Probable lipase MIL1 (MIL1), Saccharomyces cerevisiae

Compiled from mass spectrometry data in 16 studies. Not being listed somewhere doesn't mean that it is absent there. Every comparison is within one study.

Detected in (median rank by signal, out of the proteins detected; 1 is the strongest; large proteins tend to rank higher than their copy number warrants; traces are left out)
  cultured cells	no. 2200 of 3800 (11 studies, middle half 1900 to 2500)

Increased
  Saccharomyces cerevisiae cells | UPF3 deletion vs wild type | 1.7x (n=4)

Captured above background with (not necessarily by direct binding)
  anti-GFP pull-downs from Saccharomyces cerevisiae cells expressing GFP or GFP-Sgt1 | GFP-Sgt1 pull-down vs GFP alone, at 30 °C | 3.8x (n=4)
  anti-GFP pull-downs from Saccharomyces cerevisiae cells expressing GFP or GFP-Sgt1 | GFP-Sgt1 pull-down vs GFP alone, after heat shock at 42 °C for 30 min | 4.7x (n=4)

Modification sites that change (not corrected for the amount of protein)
  S1037 phosphorylation (P43564): Saccharomyces cerevisiae BY4741 cells | starvation vs exponential growth | 6.1x lower (n=2)
  S1045 phosphorylation (P43564): Saccharomyces cerevisiae wild-type cells grown in synthetic dextrose complete medium | nitrogen starvation vs exponential growth, wild type | 4.6x lower (n=6)
  S116 phosphorylation (P43564): Saccharomyces cerevisiae wild-type cells grown in synthetic dextrose complete medium | nitrogen starvation vs exponential growth, wild type | 40x higher (n=6)
  S239 phosphorylation (P43564): Saccharomyces cerevisiae wild-type cells grown in synthetic dextrose complete medium | nitrogen starvation vs exponential growth, wild type | 1.6x lower (n=6)
  S240 phosphorylation (P43564): Saccharomyces cerevisiae wild-type cells grown in synthetic dextrose complete medium | nitrogen starvation vs exponential growth, wild type | 1.5x lower (n=6)
  S406 phosphorylation (P43564): Saccharomyces cerevisiae wild-type cells grown in synthetic dextrose complete medium | nitrogen starvation vs exponential growth, wild type | 2x higher (n=6)
  S435 phosphorylation (P43564): Saccharomyces cerevisiae cells grown in SD medium | 8 days of starvation vs exponential growth, both untreated | 8.5x higher (n=3)
  S435 phosphorylation (P43564): Saccharomyces cerevisiae BY4741 cells | starvation vs exponential growth | 4.9x higher (n=2)
  T1029 phosphorylation (P43564): Saccharomyces cerevisiae BY4741 cells | starvation vs exponential growth | 2.1x higher (n=2)
  T429 phosphorylation (P43564): Saccharomyces cerevisiae wild-type cells grown in synthetic dextrose complete medium | nitrogen starvation vs exponential growth, wild type | 2.1x lower (n=6)